Bacteroides thetaiotaomicron BT_0904 Protein BatD [Q8A9B1]

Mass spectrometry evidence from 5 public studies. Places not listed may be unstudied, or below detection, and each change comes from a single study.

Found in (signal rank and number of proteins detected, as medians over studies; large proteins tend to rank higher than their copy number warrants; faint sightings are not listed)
- cultured cells: #490 of 1900 (4 studies, 370 to 600)
- cultured cells (Bacteroides thetaiotaomicron with Agathobacter rectalis): #770 of 2000 (1 study)

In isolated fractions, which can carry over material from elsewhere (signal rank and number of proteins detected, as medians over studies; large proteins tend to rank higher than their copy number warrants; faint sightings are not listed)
- cultured cells, membranes: #190 of 3200 (1 study)